Title: Vibrio parahaemolyticus peptidylprolyl isomerase SurA (surA)

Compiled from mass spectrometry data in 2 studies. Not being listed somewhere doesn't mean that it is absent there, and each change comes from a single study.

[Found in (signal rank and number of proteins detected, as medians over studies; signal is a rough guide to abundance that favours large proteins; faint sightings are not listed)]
- cultured cells | #450 of 2200 (1 study)
- biofilm | #630 of 1600 (1 study)

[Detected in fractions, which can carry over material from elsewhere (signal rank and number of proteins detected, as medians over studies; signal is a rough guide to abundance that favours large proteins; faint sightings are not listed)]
- cultured cells, culture medium | #180 of 1200 (1 study)